BDH1 3-hydroxybutyrate dehydrogenase 1, Canis lupus

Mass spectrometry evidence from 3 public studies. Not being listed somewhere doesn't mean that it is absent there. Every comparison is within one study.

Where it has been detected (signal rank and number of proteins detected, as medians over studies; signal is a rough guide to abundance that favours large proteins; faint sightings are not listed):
- endothelial colony-forming cells [#4600 of 7200 (1 study)]

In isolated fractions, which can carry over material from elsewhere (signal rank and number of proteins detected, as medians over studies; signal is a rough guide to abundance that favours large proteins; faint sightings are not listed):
- cecum, mucus [#740 of 2700 (1 study)]

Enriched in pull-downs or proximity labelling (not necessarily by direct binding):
- claudin 10b pull-down vs GFP alone — anti-GFP pull-downs from MDCK-C7 cells expressing tagged human claudins or GFP — 3.1× (n=4)
- claudin 12 pull-down vs GFP alone — anti-GFP pull-downs from MDCK-C7 cells expressing tagged human claudins or GFP — 2.6× (n=4)